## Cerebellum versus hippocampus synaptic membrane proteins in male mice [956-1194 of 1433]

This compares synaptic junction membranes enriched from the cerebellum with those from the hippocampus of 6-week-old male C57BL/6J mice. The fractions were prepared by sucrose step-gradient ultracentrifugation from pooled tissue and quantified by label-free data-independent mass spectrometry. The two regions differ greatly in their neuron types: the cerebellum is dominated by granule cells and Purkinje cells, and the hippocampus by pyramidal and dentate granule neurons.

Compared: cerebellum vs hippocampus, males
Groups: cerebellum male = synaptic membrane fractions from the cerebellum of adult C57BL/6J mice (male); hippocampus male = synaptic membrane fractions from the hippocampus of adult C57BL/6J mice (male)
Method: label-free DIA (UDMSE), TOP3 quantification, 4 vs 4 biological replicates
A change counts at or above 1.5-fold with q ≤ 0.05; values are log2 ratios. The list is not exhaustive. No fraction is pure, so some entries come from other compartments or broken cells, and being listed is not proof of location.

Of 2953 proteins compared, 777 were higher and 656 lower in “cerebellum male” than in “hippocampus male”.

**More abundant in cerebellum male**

| gene name | name | log2 fold change | consistent replicates |
| --- | --- | --- | --- |
| Eif4a2 | Eukaryotic initiation factor 4A-II | +1.0 | 4/4 |
| Trim28 | Transcription intermediary factor 1-beta | +1.0 | 4/4 |
| Phyhip | Phytanoyl-CoA hydroxylase-interacting protein | +1.0 | 4/4 |
| Arf5 | ADP-ribosylation factor 5 | +1.0 | 4/4 |
| Agpat3 | 1-acyl-sn-glycerol-3-phosphate acyltransferase gamma | +1.0 | 4/4 |
| Kctd8 | BTB/POZ domain-containing protein KCTD8 | +1.0 | 4/4 |
| Retreg2 | Reticulophagy regulator 2 | +1.0 | 4/4 |
| Psmc2 | 26S proteasome regulatory subunit 7 | +1.0 | 4/4 |
| Pebp1 | Phosphatidylethanolamine-binding protein 1 | +1.0 | 4/4 |
| Znf638 | Zinc finger protein 638 | +1.0 | 4/4 |
| Denr | Density-regulated protein | +1.0 | 4/4 |
| Dctn4 | Dynactin subunit 4 | +1.0 | 4/4 |
| Psmb4 | Proteasome subunit beta type-4 | +1.0 | 4/4 |
| Ap1b1 | AP-1 complex subunit beta-1 | +1.0 | 4/4 |
| Cpt2 | Carnitine O-palmitoyltransferase 2, mitochondrial | +1.0 | 4/4 |
| Ofd1 | Centriole and centriolar satellite protein OFD1 | +1.0 | 4/4 |
| Sugt1 | Protein SGT1 homolog | +1.0 | 4/4 |
| Serpinb6 | Serpin B6 | +1.0 | 4/4 |
| Tmem143 | Transmembrane protein 143 | +1.0 | 4/4 |
| Rpl10 | Large ribosomal subunit protein uL16 | +1.0 | 4/4 |
| Hba | Hemoglobin subunit alpha | +1.0 | 4/4 |
| Ppp1r8 | Nuclear inhibitor of protein phosphatase 1 | +0.9 | 4/4 |
| Tpi1 | Triosephosphate isomerase | +0.9 | 4/4 |
| Usp46 | Ubiquitin carboxyl-terminal hydrolase 46 | +0.9 | 4/4 |
| Vps29 | Vacuolar protein sorting-associated protein 29 | +0.9 | 4/4 |
| Szt2 | KICSTOR complex protein SZT2 | +0.9 | 4/4 |
| Rpl22 | Large ribosomal subunit protein eL22 | +0.9 | 4/4 |
| Slc12a6 | Solute carrier family 12 member 6 | +0.9 | 4/4 |
| Pfn2 | Profilin-2 | +0.9 | 4/4 |
| Rabgap1 | Rab GTPase-activating protein 1 | +0.9 | 4/4 |
| Card11 | Caspase recruitment domain-containing protein 11 | +0.9 | 4/4 |
| Api5 | Apoptosis inhibitor 5 | +0.9 | 4/4 |
| Ctsb | Cathepsin B | +0.9 | 4/4 |
| Fkbp2 | Peptidyl-prolyl cis-trans isomerase FKBP2 | +0.9 | 4/4 |
| Ilf2 | Interleukin enhancer-binding factor 2 | +0.9 | 4/4 |
| Sirt2 | NAD-dependent protein deacetylase sirtuin-2 | +0.9 | 4/4 |
| Ak3 | GTP:AMP phosphotransferase AK3, mitochondrial | +0.9 | 4/4 |
| Cyrib | CYFIP-related Rac1 interactor B | +0.9 | 4/4 |
| Chordc1 | Cysteine and histidine-rich domain-containing protein 1 | +0.9 | 4/4 |
| Wars1 | Tryptophan--tRNA ligase, cytoplasmic | +0.9 | 4/4 |
| Pfkm | ATP-dependent 6-phosphofructokinase, muscle type | +0.9 | 4/4 |
| Cct5 | T-complex protein 1 subunit epsilon | +0.9 | 4/4 |
| Hnrnpl | Heterogeneous nuclear ribonucleoprotein L | +0.9 | 4/4 |
| Park7 | Parkinson disease protein 7 homolog | +0.9 | 4/4 |
| Marcksl1 | MARCKS-related protein | +0.9 | 4/4 |
| Prxl2a | Peroxiredoxin-like 2A | +0.9 | 4/4 |
| Gmps | GMP synthase [glutamine-hydrolyzing] | +0.9 | 4/4 |
| Plch2 | 1-phosphatidylinositol 4,5-bisphosphate phosphodiesterase eta-2 | +0.9 | 4/4 |
| Dnm3 | Dynamin-3 | +0.9 | 4/4 |
| Coro1c | Coronin-1C | +0.9 | 4/4 |
| Mrps34 | Small ribosomal subunit protein mS34 | +0.9 | 4/4 |
| Aifm3 | Apoptosis-inducing factor 3 | +0.9 | 4/4 |
| Cab39 | Calcium-binding protein 39 | +0.9 | 4/4 |
| Prdx5 | Peroxiredoxin-5, mitochondrial | +0.9 | 4/4 |
| Elavl1 | ELAV-like protein 1 | +0.9 | 4/4 |
| Tf | Serotransferrin | +0.9 | 4/4 |
| Fer | Tyrosine-protein kinase Fer | +0.9 | 4/4 |
| Twf1 | Twinfilin-1 | +0.9 | 4/4 |
| RTRAF | RNA transcription, translation and transport factor protein | +0.9 | 4/4 |
| Tsfm | Elongation factor Ts, mitochondrial | +0.9 | 4/4 |
| Eef1d | Elongation factor 1-delta | +0.9 | 4/4 |
| Cops4 | COP9 signalosome complex subunit 4 | +0.9 | 4/4 |
| Sart1 | U4/U6.U5 tri-snRNP-associated protein 1 | +0.9 | 4/4 |
| Atp6v1g1 | V-type proton ATPase subunit G 1 | +0.9 | 4/4 |
| Mlc1 | Membrane protein MLC1 | +0.9 | 4/4 |
| Vcan | Versican core protein | +0.9 | 4/4 |
| Arhgdia | Rho GDP-dissociation inhibitor 1 | +0.9 | 4/4 |
| Rmdn3 | Regulator of microtubule dynamics protein 3 | +0.9 | 4/4 |
| Birc6 | Dual E2 ubiquitin-conjugating enzyme/E3 ubiquitin-protein ligase BIRC6 | +0.9 | 4/4 |
| Itsn1 | Intersectin-1 | +0.9 | 4/4 |
| Atp1b2 | Sodium/potassium-transporting ATPase subunit beta-2 | +0.9 | 4/4 |
| Uqcrb | Cytochrome b-c1 complex subunit 7 | +0.9 | 4/4 |
| Wdr13 | WD repeat-containing protein 13 | +0.9 | 4/4 |
| Copb1 | Coatomer subunit beta | +0.9 | 4/4 |
| Slc30a9 | Proton-coupled zinc antiporter SLC30A9, mitochondrial | +0.9 | 4/4 |
| Kalrn | Kalirin | +0.9 | 4/4 |
| Hnrnpf | Heterogeneous nuclear ribonucleoprotein F | +0.9 | 4/4 |
| Ndrg2 | Protein NDRG2 | +0.9 | 4/4 |
| Slc12a2 | Solute carrier family 12 member 2 | +0.8 | 4/4 |
| Gps1 | COP9 signalosome complex subunit 1 | +0.8 | 4/4 |
| Zmpste24 | CAAX prenyl protease 1 homolog | +0.8 | 4/4 |
| Ufl1 | E3 UFM1-protein ligase 1 | +0.8 | 4/4 |
| Naxe | NAD(P)H-hydrate epimerase | +0.8 | 4/4 |
| Cadm4 | Cell adhesion molecule 4 | +0.8 | 4/4 |
| Rheb | GTP-binding protein Rheb | +0.8 | 4/4 |
| Atp1a4 | Sodium/potassium-transporting ATPase subunit alpha-4 | +0.8 | 4/4 |
| Pdap1 | 28 kDa heat- and acid-stable phosphoprotein | +0.8 | 4/4 |
| Sh3gl1 | Endophilin-A2 | +0.8 | 4/4 |
| Dnpep | Aspartyl aminopeptidase | +0.8 | 4/4 |
| Chl1 | Neural cell adhesion molecule L1-like protein | +0.8 | 4/4 |
| Smarca5 | SWI/SNF-related matrix-associated actin-dependent regulator of chromatin subfamily A member 5 | +0.8 | 4/4 |
| Prune1 | Exopolyphosphatase PRUNE1 | +0.8 | 4/4 |
| Coro2b | Coronin-2B | +0.8 | 4/4 |
| Rttn | Rotatin | +0.8 | 4/4 |
| Cndp2 | Cytosolic non-specific dipeptidase | +0.8 | 4/4 |
| Cct4 | T-complex protein 1 subunit delta | +0.8 | 4/4 |
| Prpf6 | Pre-mRNA-processing factor 6 | +0.8 | 4/4 |
| Mrpl15 | Large ribosomal subunit protein uL15m | +0.8 | 4/4 |
| Rasa3 | Ras GTPase-activating protein 3 | +0.8 | 4/4 |
| Mapre2 | Microtubule-associated protein RP/EB family member 2 | +0.8 | 4/4 |
| Nwd1 | NACHT domain- and WD repeat-containing protein 1 | +0.8 | 4/4 |
| Akr1b1 | Aldo-keto reductase family 1 member B1 | +0.8 | 4/4 |
| Safb | Scaffold attachment factor B1 | +0.8 | 4/4 |
| Rplp2 | Large ribosomal subunit protein P2 | +0.8 | 4/4 |
| Pgs1 | CDP-diacylglycerol--glycerol-3-phosphate 3-phosphatidyltransferase, mitochondrial | +0.8 | 4/4 |
| Hnrnpab | Heterogeneous nuclear ribonucleoprotein A/B | +0.8 | 4/4 |
| Fermt2 | Fermitin family homolog 2 | +0.8 | 4/4 |
| Psmc3 | 26S proteasome regulatory subunit 6A | +0.8 | 4/4 |
| Htt | Huntingtin | +0.8 | 4/4 |
| Esd | S-formylglutathione hydrolase | +0.8 | 4/4 |
| Eif6 | Eukaryotic translation initiation factor 6 | +0.8 | 4/4 |
| Dcps | m7GpppX diphosphatase | +0.8 | 4/4 |
| Csnk2a1 | Casein kinase II subunit alpha | +0.8 | 4/4 |
| Idh1 | Isocitrate dehydrogenase [NADP] cytoplasmic | +0.8 | 4/4 |
| Psmd11 | 26S proteasome non-ATPase regulatory subunit 11 | +0.8 | 4/4 |
| Fat3 | Protocadherin Fat 3 | +0.8 | 4/4 |
| Piezo1 | Piezo-type mechanosensitive ion channel component 1 | +0.8 | 4/4 |
| Tmem163 | Transmembrane protein 163 | +0.8 | 4/4 |
| Dhx9 | ATP-dependent RNA helicase A | +0.8 | 4/4 |
| Acad8 | Isobutyryl-CoA dehydrogenase, mitochondrial | +0.8 | 4/4 |

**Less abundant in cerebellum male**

| gene | description | log2 fold change | consistent replicates |
| --- | --- | --- | --- |
| Cep250 | Centrosome-associated protein CEP250 | -0.9 | 4/4 |
| Arhgap44 | Rho GTPase-activating protein 44 | -0.9 | 4/4 |
| Ncam2 | Neural cell adhesion molecule 2 | -0.9 | 4/4 |
| Lzts1 | Leucine zipper putative tumor suppressor 1 | -0.9 | 4/4 |
| Afg3l2 | Mitochondrial inner membrane m-AAA protease component AFG3L2 | -0.9 | 4/4 |
| Tnik | Traf2 and NCK-interacting protein kinase | -0.9 | 4/4 |
| Map6 | Microtubule-associated protein 6 | -0.9 | 4/4 |
| Baiap2 | BAR/IMD domain-containing adapter protein 2 | -0.9 | 4/4 |
| Vamp4 | Vesicle-associated membrane protein 4 | -0.9 | 4/4 |
| Acot13 | Acyl-coenzyme A thioesterase 13 | -0.9 | 4/4 |
| Dnajb1 | DnaJ homolog subfamily B member 1 | -0.9 | 4/4 |
| Mul1 | Mitochondrial ubiquitin ligase activator of NFKB 1 | -0.9 | 2/2 |
| Plxna1 | Plexin-A1 | -0.9 | 4/4 |
| Rhob | Rho-related GTP-binding protein RhoB | -0.9 | 4/4 |
| Stmn1 | Stathmin | -0.8 | 4/4 |
| Mcat | Malonyl-CoA-acyl carrier protein transacylase, mitochondrial | -0.8 | 4/4 |
| Atl1 | Atlastin-1 | -0.8 | 4/4 |
| Dbn1 | Drebrin | -0.8 | 4/4 |
| Cnrip1 | CB1 cannabinoid receptor-interacting protein 1 | -0.8 | 4/4 |
| Sv2b | Synaptic vesicle glycoprotein 2B | -0.8 | 4/4 |
| Camk1d | Calcium/calmodulin-dependent protein kinase type 1D | -0.8 | 4/4 |
| Cspg5 | Chondroitin sulfate proteoglycan 5 | -0.8 | 4/4 |
| Timmdc1 | Complex I assembly factor TIMMDC1, mitochondrial | -0.8 | 4/4 |
| Nek1 | Serine/threonine-protein kinase Nek1 | -0.8 | 3/3 |
| Myo7b | Unconventional myosin-VIIb | -0.8 | 3/3 |
| Wdr47 | WD repeat-containing protein 47 | -0.8 | 4/4 |
| Cisd2 | CDGSH iron-sulfur domain-containing protein 2 | -0.8 | 4/4 |
| Obscn | Obscurin | -0.8 | 4/4 |
| Rnf14 | E3 ubiquitin-protein ligase RNF14 | -0.8 | 4/4 |
| Mark1 | Serine/threonine-protein kinase MARK1 | -0.8 | 4/4 |
| Rpl37a | Large ribosomal subunit protein eL43 | -0.8 | 4/4 |
| Trim46 | Tripartite motif-containing protein 46 | -0.8 | 4/4 |
| Map1s | Microtubule-associated protein 1S | -0.8 | 3/3 |
| Syn3 | Synapsin-3 | -0.8 | 4/4 |
| Pdp1 | [Pyruvate dehydrogenase [acetyl-transferring]]-phosphatase 1, mitochondrial | -0.8 | 4/4 |
| Smchd1 | Structural maintenance of chromosomes flexible hinge domain-containing protein 1 | -0.8 | 4/4 |
| Ptprg | Receptor-type tyrosine-protein phosphatase gamma | -0.8 | 4/4 |
| Maged1 | Melanoma-associated antigen D1 | -0.8 | 4/4 |
| Srgap3 | SLIT-ROBO Rho GTPase-activating protein 3 | -0.8 | 4/4 |
| Hecw2 | E3 ubiquitin-protein ligase HECW2 | -0.8 | 4/4 |
| Efr3a | Protein EFR3 homolog A | -0.8 | 4/4 |
| Rtn4 | Reticulon-4 | -0.8 | 4/4 |
| Scg2 | Secretogranin-2 | -0.8 | 4/4 |
| Tnks1bp1 | 182 kDa tankyrase-1-binding protein | -0.8 | 4/4 |
| Wdfy3 | WD repeat and FYVE domain-containing protein 3 | -0.8 | 4/4 |
| Hecw1 | E3 ubiquitin-protein ligase HECW1 | -0.8 | 2/2 |
| Actb | Actin, cytoplasmic 1 | -0.8 | 4/4 |
| Picalm | Phosphatidylinositol-binding clathrin assembly protein | -0.8 | 4/4 |
| Usp24 | Ubiquitin carboxyl-terminal hydrolase 24 | -0.8 | 4/4 |
| Plgrkt | Plasminogen receptor (KT) | -0.8 | 4/4 |
| Ndrg4 | Protein NDRG4 | -0.8 | 4/4 |
| Fscn1 | Fascin | -0.8 | 4/4 |
| Cadm2 | Cell adhesion molecule 2 | -0.8 | 4/4 |
| Lrrk2 | Leucine-rich repeat serine/threonine-protein kinase 2 | -0.8 | 4/4 |
| Clstn1 | Calsyntenin-1 | -0.8 | 4/4 |
| Abhd6 | Monoacylglycerol lipase ABHD6 | -0.8 | 4/4 |
| Ryr1 | Ryanodine receptor 1 | -0.8 | 4/4 |
| Farp1 | FERM, ARHGEF and pleckstrin domain-containing protein 1 | -0.8 | 4/4 |
| Ociad1 | OCIA domain-containing protein 1 | -0.8 | 4/4 |
| Alg2 | Alpha-1,3/1,6-mannosyltransferase ALG2 | -0.8 | 4/4 |
| Marchf5 | E3 ubiquitin-protein ligase MARCHF5 | -0.8 | 4/4 |
| Ntrk3 | NT-3 growth factor receptor | -0.8 | 4/4 |
| Eppk1 | Epiplakin | -0.8 | 4/4 |
| Gad2 | Glutamate decarboxylase 2 | -0.8 | 4/4 |
| Grik2 | Glutamate receptor ionotropic, kainate 2 | -0.8 | 4/4 |
| Clptm1 | Putative lipid scramblase CLPTM1 | -0.8 | 4/4 |
| Ccny | Cyclin-Y | -0.8 | 4/4 |
| Pcsk1n | ProSAAS | -0.8 | 4/4 |
| Osbpl8 | Oxysterol-binding protein-related protein 8 | -0.8 | 4/4 |
| Enah | Protein enabled homolog | -0.8 | 4/4 |
| Hspa12a | Heat shock 70 kDa protein 12A | -0.8 | 4/4 |
| Polq | DNA polymerase theta | -0.8 | 4/4 |
| Dnajc11 | DnaJ homolog subfamily C member 11 | -0.8 | 4/4 |
| Uchl1 | Ubiquitin carboxyl-terminal hydrolase isozyme L1 | -0.8 | 4/4 |
| Ndufaf3 | NADH dehydrogenase [ubiquinone] 1 alpha subcomplex assembly factor 3 | -0.8 | 4/4 |
| Rps26 | Small ribosomal subunit protein eS26 | -0.8 | 4/4 |
| Rab3d | Ras-related protein Rab-3D | -0.7 | 3/3 |
| Lama3 | Laminin subunit alpha-3 | -0.7 | 4/4 |
| Creld1 | Protein disulfide isomerase Creld1 | -0.7 | 4/4 |
| Spg7 | Mitochondrial inner membrane m-AAA protease component paraplegin | -0.7 | 4/4 |
| Sfxn3 | Sideroflexin-3 | -0.7 | 4/4 |
| Sez6l | Seizure 6-like protein | -0.7 | 4/4 |
| Ist1 | IST1 homolog | -0.7 | 4/4 |
| Aco1 | Cytoplasmic aconitate hydratase | -0.7 | 4/4 |
| Atic | Bifunctional purine biosynthesis protein ATIC | -0.7 | 4/4 |
| Dlg2 | Disks large homolog 2 | -0.7 | 4/4 |
| Gcsh | Glycine cleavage system H protein, mitochondrial | -0.7 | 4/4 |
| Stx12 | Syntaxin-12 | -0.7 | 4/4 |
| Rgs20 | Regulator of G-protein signaling 20 | -0.7 | 4/4 |
| Arfgap2 | ADP-ribosylation factor GTPase-activating protein 2 | -0.7 | 4/4 |
| Exoc3 | Exocyst complex component 3 | -0.7 | 4/4 |
| Ccdc186 | Coiled-coil domain-containing protein 186 | -0.7 | 4/4 |
| Atp6v1e1 | V-type proton ATPase subunit E 1 | -0.7 | 4/4 |
| Syngr3 | Synaptogyrin-3 | -0.7 | 4/4 |
| Gap43 | Neuromodulin | -0.7 | 4/4 |
| Slc25a20 | Mitochondrial carnitine/acylcarnitine carrier protein | -0.7 | 4/4 |
| Gprin1 | G protein-regulated inducer of neurite outgrowth 1 | -0.7 | 4/4 |
| Xpnpep3 | Xaa-Pro aminopeptidase 3 | -0.7 | 4/4 |
| Epb41l1 | Band 4.1-like protein 1 | -0.7 | 4/4 |
| Iqsec3 | IQ motif and SEC7 domain-containing protein 3 | -0.7 | 4/4 |
| Gprin3 | G protein-regulated inducer of neurite outgrowth 3 | -0.7 | 4/4 |
| Kcnab2 | Voltage-gated potassium channel subunit beta-2 | -0.7 | 4/4 |
| Celsr1 | Cadherin EGF LAG seven-pass G-type receptor 1 | -0.7 | 4/4 |
| Twf2 | Twinfilin-2 | -0.7 | 4/4 |
| Mrps27 | Small ribosomal subunit protein mS27 | -0.7 | 4/4 |
| Dpysl3 | Dihydropyrimidinase-related protein 3 | -0.7 | 4/4 |
| Rps16 | Small ribosomal subunit protein uS9 | -0.7 | 4/4 |
| Nol3 | Nucleolar protein 3 | -0.7 | 4/4 |
| Slc25a51 | Mitochondrial nicotinamide adenine dinucleotide transporter SLC25A51 | -0.7 | 4/4 |
| Ubap2l | Ubiquitin-associated protein 2-like | -0.7 | 4/4 |
| Fbxo2 | F-box only protein 2 | -0.7 | 4/4 |
| Surf4 | Surfeit locus protein 4 | -0.7 | 4/4 |
| Spryd7 | SPRY domain-containing protein 7 | -0.7 | 4/4 |
| Ecsit | Evolutionarily conserved signaling intermediate in Toll pathway, mitochondrial | -0.7 | 4/4 |
| Cep290 | Centrosomal protein of 290 kDa | -0.7 | 4/4 |
| Mfn2 | Mitofusin-2 | -0.7 | 4/4 |
| Slc4a8 | Electroneutral sodium bicarbonate exchanger 1 | -0.7 | 4/4 |
| Ccdc136 | Coiled-coil domain-containing protein 136 | -0.7 | 4/4 |
| Kif2a | Kinesin-like protein KIF2A | -0.7 | 4/4 |